== CHMP1A (Uncharacterized protein), Sus scrofa ==

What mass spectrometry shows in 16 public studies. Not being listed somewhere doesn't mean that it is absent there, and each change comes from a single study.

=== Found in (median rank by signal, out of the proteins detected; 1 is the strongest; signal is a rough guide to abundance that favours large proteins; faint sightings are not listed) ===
  cecum  no. 1000 of 3500 (1 study)
  lung  no. 1100 of 2800 (2 studies, 610 to 1700)
  jejunum  no. 1300 of 3500 (1 study)
  distal colon  no. 1400 of 3200 (1 study)
  proximal colon  no. 1600 of 3500 (1 study)
  stomach fundus  no. 1400 of 2400 (1 study)
  lung  no. 2200 of 6100 (1 study)
  duodenum  no. 1800 of 3500 (1 study)
  stomach pylorus  no. 1700 of 3000 (1 study)
  pancreatic ductal organoids  no. 3000 of 8300 (1 study)
  caudate nucleus  no. 2400 of 5100 (1 study)
  pancreas  no. 2900 of 6900 (1 study)
  right atrium  no. 2500 of 5200 (1 study)
  left ventricle  no. 2500 of 5000 (1 study)
  peripheral blood mononuclear cells  no. 1900 of 2800 (1 study)
  endometrium  no. 2700 of 5100 (1 study)
  anterior pituitary cells  no. 3100 of 6400 (1 study)
  right ventricle  no. 2800 of 5000 (1 study)
  longissimus dorsi muscle  no. 2800 of 5100 (1 study)
  left atrium  no. 3200 of 5200 (1 study)
  granulosa cells  no. 2900 of 4300 (1 study)

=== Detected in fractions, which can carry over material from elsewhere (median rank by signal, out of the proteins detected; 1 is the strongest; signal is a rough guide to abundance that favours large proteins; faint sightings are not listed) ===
  seminal plasma, extracellular vesicles  no. 170 of 1700 (3 studies, 99 to 490)